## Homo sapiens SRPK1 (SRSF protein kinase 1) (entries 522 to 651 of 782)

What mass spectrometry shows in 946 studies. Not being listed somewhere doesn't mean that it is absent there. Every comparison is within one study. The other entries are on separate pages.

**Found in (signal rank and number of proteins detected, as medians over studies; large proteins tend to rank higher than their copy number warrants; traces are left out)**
- medulloblastoma [rank 4500 of 7700 (2 studies, 3400 to 5600)]
- valve interstitial cells [rank 4500 of 7600 (1 study)]
- kidney tubulointerstitium [rank 4300 of 6800 (1 study)]
- skin tumor [rank 4200 of 6500 (1 study)]
- HFFF2 cells (Homo sapiens with Human betaherpesvirus 5) [rank 4400 of 6800 (1 study)]
- prostate cancer organoids [rank 4500 of 7100 (1 study)]
- bone marrow mesenchymal stromal cells [rank 4100 of 5800 (1 study)]
- telencephalic organoids [rank 4100 of 5900 (1 study)]
- iPSC-derived macrophages [rank 5200 of 9100 (1 study)]
- prefrontal cortex [rank 5300 of 8500 (1 study)]
- iPSC-derived dopaminergic neurons [rank 5700 of 8800 (1 study)]
- medulloblastoma tumor [rank 5600 of 8300 (1 study)]
- mammary xenograft tumor (Homo sapiens with Mus musculus) [rank 5600 of 8300 (1 study)]

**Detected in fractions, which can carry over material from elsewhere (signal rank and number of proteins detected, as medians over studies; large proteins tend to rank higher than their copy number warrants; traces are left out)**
- HEK293F cells, sucrose cushion pellet [rank 210 of 2000 (1 study)]
- naive pluripotent stem cells, chromatin [rank 430 of 5600 (1 study)]
- U937 cells, culture medium [rank 280 of 2100 (1 study)]
- HEK293 cells, nucleus [rank 240 of 1200 (1 study)]
- RT4 cells, amyloid fraction [rank 290 of 1300 (1 study)]
- HEK293 cells, chromatin [rank 720 of 4500 (1 study)]
- HEK293 cells, Sarkosyl-soluble fraction [rank 630 of 3300 (1 study)]
- HEK293T cells, extracellular vesicles [rank 720 of 4200 (1 study)]
- MDA-MB-231 cells, sheddome supernatant [rank 510 of 2100 (1 study)]
- H1299 cells, nuclear inclusions [rank 700 of 3300 (1 study)]
- Man-13 embryonic stem cells, culture medium [rank 590 of 2300 (1 study)]
- HEK293T cells, microsomes [rank 1200 of 6400 (1 study)]
- HEK293F cells, cytosol [rank 840 of 2900 (1 study)]
- fibroblasts, organelles (Homo sapiens with Murine respirovirus) [rank 1300 of 6700 (1 study)]
- HEK293 cells, cytosol [rank 940 of 3500 (1 study)]
- Jurkat cells, extracellular vesicles [rank 1000 of 4100 (2 studies, 810 to 1200)]
- MDA-MB-231 cells, cytosol [rank 1100 of 4200 (1 study)]
- fibroblasts, organelles [rank 1400 of 6700 (1 study)]
- RPE1 cells, chromatin [rank 1200 of 4600 (1 study)]
- IMR-90 cells, insoluble fraction [rank 1500 of 7300 (1 study)]
- HEK293F cells, cytoplasm [rank 1400 of 5700 (1 study)]
- K562 cells, NP-40-soluble fraction [rank 1400 of 5400 (1 study)]
- Huh7 cells, nucleus [rank 1300 of 4200 (1 study)]
- Huh7 cells, cytoplasm [rank 1500 of 5700 (1 study)]
- HEK293F cells, nucleus [rank 1500 of 5100 (1 study)]
- iPSC-derived cardiac fibroblast matrix, decellularized extracellular matrix [rank 1600 of 5700 (1 study)]

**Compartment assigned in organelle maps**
- nucleus [U2OS cells, NCI-H1975 cells, NCI-H2009 cells, NCI-H727 cells, THP-1 cells]
- high-density nucleosol, including ribosome [HCC827 cells, MCF7 cells, NCI-H322 cells, U251 cells]

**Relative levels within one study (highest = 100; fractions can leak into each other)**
- HCC1187 cells 100, HCC1954 cells 86, HCC1937 cells 77, BT-549 cells 74, down to SK-BR-3 cells 56
- HCC2157 cells 100, MDA-MB-231 cells 91, BT-549 cells 57, MDA-MB-468 cells 54, down to HCC1937 cells 47
- liver sinusoidal endothelial cells 100, Kupffer cells 55, hepatic stellate cells 43, hepatocytes 8
- KG-1 cells 100, EOL-1 cells 89, MM6 cells 86, U-937 cells 80, down to MM1 cells 34
- SH-4 cells 100, SK-MEL-1 cells 80, RPMI-7951 cells 55, A375 cells 51, down to G-361 cells 35
- SU.86.86 cells 100, KYSE-270 cells 63, TT cells 55, COR-L24 cells 49
- MKN cells 100, NUGC cells 37
- Jurkat cells 100, HEK293T cells 85, CAL-33 cells 51, SK-N-AS cells 38
- HuH-1 cells 100, HepG2 cells 96, PH5CH hepatocytes 81, HLE cells 80, down to SNU-387 cells 21
- Jurkat cells 100, NCI-H2030 cells 88, NCI-H1975 cells 73, BLM cells 68, down to MCF7 cells 38
- Panc 10.05 cells 100, MIA PaCa-2 cells 81, HPAC cells 46, AsPC-1 cells 45, down to SW1990 cells 31
- HuH-1 cells 100, HepG2 cells 96, PH5CH cells 80, PLC/PRF/5 cells 80, down to SNU-387 cells 20
- ES-2 cells 100, A2780 cells 84, JHOC-5 cells 79, IGROV1 cells 55, down to CaOV3 cells 11
- K562 cells 100, NOMO-1 cells 62, MOLM-16 cells 32
- fractions of HEK293T cells: microsomes 100, whole 68, REEP5-positive ER membrane vesicles 28
- fractions of HEK293T cells: microsomes 100, SEC61b-positive ER membrane vesicles 51, whole 48

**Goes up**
- dBET6-resistant vs parental [human A1847 ovarian cancer cells]: 1.7-fold (n=4)
- thalidomide-degrader-resistant vs parental [human A1847 ovarian cancer cells]: 1.5-fold (n=4)
- EBV infection (2 days) vs uninfected [primary B cells isolated from human peripheral blood and cultured]: 2.3-fold (n=3)
- EBV infection (4 days) vs uninfected [primary B cells isolated from human peripheral blood and cultured]: 3.6-fold (n=3)
- EBV infection (7 days) vs uninfected [primary B cells isolated from human peripheral blood and cultured]: 2.7-fold (n=3)
- EBV infection (14 days) vs uninfected [primary B cells isolated from human peripheral blood and cultured]: 2.5-fold (n=3)
- EBV infection (28 days) vs uninfected [primary B cells isolated from human peripheral blood and cultured]: 2-fold (n=3)
- triple-negative breast tumor vs matched adjacent non-tumor tissue [surgically resected breast tissue from patients with triple-negative breast cancer]: 2-fold (n=9)
- TNFa-mix vs untreated [human Caco-2 cells]: 1.5-fold (n=6)
- colorectal cancer tumor vs adjacent normal tissue [colon tissue from colorectal cancer patients]: 2.3-fold (n=45)
- colorectal adenocarcinoma vs matched benign colonic mucosa [colorectal adenocarcinoma tissue of colorectal cancer patients vs colonic mucosa of colorectal cancer patients]: 3-fold (n=15)
- invasive carcinoma vs FOXJ1-negative epithelium [laser-microdissected epithelial cells from human fallopian tube lesions and high-grade serous carcinoma]: 2-fold (n=6)
- MERS-CoV infection (24 h) vs mock [human Huh7 hepatoma cells]: 1.5-fold (n=3)
- iPSC 201B7 vs parental dermal fibroblasts [human induced pluripotent stem cells 201B7 vs human dermal fibroblasts HDF1388 in culture]: 3.2-fold (n=3)
- JC polyomavirus infection (day 14) vs mock infection [small extracellular vesicles from the supernatant of human iPSC-derived astrocytes]: quantified only in JCPyV D14 (n=4)
- hepatocellular carcinoma tumor vs adjacent non-tumor tissue [liver tissue from patients with hepatocellular carcinoma]: 2.5-fold (n=124)
- lymphocyte-rich hepatocellular carcinoma vs adjacent normal tissue [formalin-fixed paraffin-embedded liver tissue from patients with hepatocellular carcinoma]: 1.6-fold (n=13)
- hepatocellular carcinoma tumor vs adjacent non-tumorous liver [immune cell-depleted cell pellets (tumor, hepatocyte and stromal cells) from liver tissue of patients with hepatocellular carcinoma]: 1.9-fold (n=29)
- lung tumor vs normal tumor-adjacent tissue [lung tissue of non-small cell lung cancer patients]: 1.6-fold (n=25)
- co-culture with neural progenitor cells vs spheroids alone [human MCF-7 breast cancer cells FACS-sorted from 3D spheroids]: 2.5-fold (n=4)
- MDA-MB-231 triple-negative breast cancer cells vs non-tumorigenic MCF-10A cells [human MDA-MB-231 breast cancer cells vs human MCF-10A breast epithelial cells]: 2.6-fold (n=9)
- signet ring carcinoma cells vs non-cancerous epithelial cells [laser-microdissected cells from formalin-fixed prostate tissue of a patient with signet ring cell carcinoma]: 2-fold (n=3)
- enlarged cells vs contact-inhibited cells, both in palbociclib for 6 days [human RPE1 cells arrested in G1 with palbociclib]: 1.5-fold (n=3)
- TBXT-inhibiting DARPin D4 vs control DARPin E3_5, both with non-targeting sgRNA [human UM-Chor1 chordoma cells expressing Cas9]: 2.1-fold (n=3)
- TBXT-inhibiting DARPin D4 vs control DARPin E3_5, both with IGFBP3 knockout [human UM-Chor1 chordoma cells expressing Cas9]: 1.8-fold (n=3)
- reconditioning with whole blood vs decellularized [tissue-engineered human veins]: 1.3-fold (n=15)

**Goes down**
- 6 Gy irradiation (48 h) vs untreated, in PBRM1 knockout cells [human 1BR3-hTERT immortalized fibroblasts]: 1.6-fold (n=2)
- gefitinib (48 h) vs untreated, both with control siRNA [human A431 epidermoid carcinoma cells]: 1.3-fold (n=3)
- 24 h after induction vs uninduced, both DMSO vehicle [chromatin fraction of human BLaER1 cells]: 1.6-fold (n=3)
- TWS119 (7 µmol/L) vs DMSO [chronically stimulated human primary CD8+ T cells expanded in culture]: 2.4-fold (n=3)
- day 25 vs day 0 of differentiation [human cerebral organoids derived from stem cells]: 1.5-fold (n=4)
- day 43 vs day 0 of differentiation [human cerebral organoids derived from stem cells]: 1.7-fold (n=4)
- day 70 vs day 0 of differentiation [human cerebral organoids derived from stem cells]: 1.8-fold (n=4)
- day 120 vs day 0 of differentiation [human cerebral organoids derived from stem cells]: 1.8-fold (n=4)
- differentiated cells vs stem cells [differentiated epithelial cells of human colon organoids grown in vitro vs stem cells of human colon organoids grown in vitro]: 1.6-fold (n=3)
- cortical organoids (IDMA medium) vs undifferentiated iPSCs [10-week cortical organoids differentiated from human induced pluripotent stem cells vs human induced pluripotent stem cells (UCLiOO017-A-1 line)]: 2.8-fold (n=3)
- cortical organoids (BrainPhys medium) vs undifferentiated iPSCs [10-week cortical organoids differentiated from human induced pluripotent stem cells vs human induced pluripotent stem cells (UCLiOO017-A-1 line)]: 8.3-fold (n=3)
- 3D bioreactor vs 2D plate culture, exomeres [conditioned medium of human DiFi colorectal cancer cells]: quantified only in Exomere 2D (n=3)
- 3D bioreactor vs 2D plate culture, supermeres [conditioned medium of human DiFi colorectal cancer cells]: quantified only in Supermere 2D (n=3)
- doxycycline-induced EWSR1-FLI1 knockdown vs untreated [human EW-22 Ewing sarcoma cells with doxycycline-inducible EWSR1-FLI1 shRNA]: 1.5-fold (n=3)
- doxycycline-induced EWSR1-FLI1 knockdown vs untreated [human EW-7 Ewing sarcoma cells with doxycycline-inducible EWSR1-FLI1 shRNA]: 1.5-fold (n=3)
- YRDC knockdown vs control knockdown, both in high threonine medium [human GSC456 glioblastoma stem cells]: 1.5-fold (n=4)
- gefitinib-resistant HCC827/GR vs parental HCC827 [human HCC827 lung adenocarcinoma cells]: 2-fold (n=3)
- chronic heat stress 39 °C for 4 days vs 37 °C, Hsp90α knockout [human HEK293T cells]: 1.7-fold (n=3)
- chronic heat stress 39 °C for 4 days vs 37 °C, Hsp90β knockout [human HEK293T cells]: 1.6-fold (n=3)
- cysteine-free medium vs complete medium (24 h) [human HEK293T cells]: 1.9-fold (n=4)
- 14 days on 3D PDMS scaffolds vs day 0 [CD34-positive hematopoietic stem cells from mobilized peripheral blood of healthy donors, expanded in vitro]: 1.5-fold (n=4)
- day 12 of hepatogenic differentiation vs day 0 undifferentiated [human induced pluripotent stem cells undergoing hepatogenic differentiation]: 5-fold (n=4)
- simvastatin (25 µM, 48 h) vs vehicle control [human HepG2 cells]: quantified only in control (n=3, technical repeats)
- Torin2 (24 h) vs DMSO [human HMC3 microglial cells]: 1.5-fold (n=3)
- ionizing radiation-induced senescence vs proliferating cells [human hTERT RPE-1 retinal pigment epithelial cells]: 1.6-fold (n=4)
- poliovirus (3 h) vs mock [polysomes isolated from human Huh7 cells]: 3.8-fold (n=3)
- day 7 vs day 0 of differentiation [human imBMEP-A immortalized bone marrow erythroid progenitor cells]: 80-fold (n=8)
- serum starvation (0.01% FBS, 1 day) vs complete medium [proliferative early-passage human IMR90 lung fibroblasts]: 1.9-fold (n=3)
- induced hepatocytes vs iPSCs, both control [induced hepatocytes differentiated from human iPSCs in culture vs human induced pluripotent stem cells]: 1.8-fold (n=5)
- day 1 vs day 0 of neuronal differentiation [H9 human embryonic stem cells differentiating into induced neurons by NGN2 induction]: 1.9-fold (n=2)
- day 2 vs day 0 of neuronal differentiation [H9 human embryonic stem cells differentiating into induced neurons by NGN2 induction]: 2.3-fold (n=2)
- day 4 vs day 0 of neuronal differentiation [H9 human embryonic stem cells differentiating into induced neurons by NGN2 induction]: 3.3-fold (n=2)
- day 6 vs day 0 of neuronal differentiation [H9 human embryonic stem cells differentiating into induced neurons by NGN2 induction]: 3-fold (n=2); this study has 3 more such comparisons
- 9 days of differentiation vs undifferentiated iPSCs [human iPSC-derived NGN2-induced glial-free excitatory neurons (igNeurons) differentiated from iPSCs]: 4.4-fold (n=3)
- day 40 neurons vs undifferentiated iPSCs [human iPSC-derived NGN2-induced glial-free excitatory neurons (igNeurons) differentiated from iPSCs]: 7.6-fold (n=3)
- day 7 of neuronal induction vs undifferentiated iPSCs [human iPSC-derived cells carrying doxycycline-inducible NGN2, cultured feeder-free]: 4.4-fold (n=3)
- day 14 of neuronal induction vs undifferentiated iPSCs [human iPSC-derived cells carrying doxycycline-inducible NGN2, cultured feeder-free]: 4.2-fold (n=3)
- pro-fibrotic conditions (no bFGF, higher seeding density) vs control (bFGF) [decellularized extracellular matrix deposited by iPSC-derived cardiac fibroblasts]: 1.8-fold (n=3)
- day 60 vs day 5 of maturation, wild type [human iPSC-derived cardiomyocytes]: 2.9-fold (n=3)
- day 60 vs day 5 of maturation, cTnC D65A mutant [human iPSC-derived cardiomyocytes]: 1.8-fold (n=3)
- iPSC-derived endothelial cells (day 21) vs undifferentiated iPSCs [human iPSC-derived endothelial cells vs human induced pluripotent stem cells]: 2.1-fold (n=3)
- day 17 of differentiation vs day 0 [human induced pluripotent stem cells differentiated into keratinocytes in culture]: 1.7-fold (n=5)
- day 3 of neuronal differentiation vs undifferentiated iPSCs [human KOLF2.1J iPSCs differentiated into neurons in culture]: 1.5-fold (n=5)
- day 7 of neuronal differentiation vs undifferentiated iPSCs [human KOLF2.1J iPSCs differentiated into neurons in culture]: 3.2-fold (n=5)
- day 10 of neuronal differentiation vs undifferentiated iPSCs [human KOLF2.1J iPSCs differentiated into neurons in culture]: 3.8-fold (n=5)
- day 14 of neuronal differentiation vs undifferentiated iPSCs [human KOLF2.1J iPSCs differentiated into neurons in culture]: 4.2-fold (n=5); this study has 2 more such comparisons
- day 4 of differentiation vs day 0 iPSCs [human Ff-I01 iPSCs differentiated into hepatocyte-like cells in 2D culture]: 1.7-fold (n=2)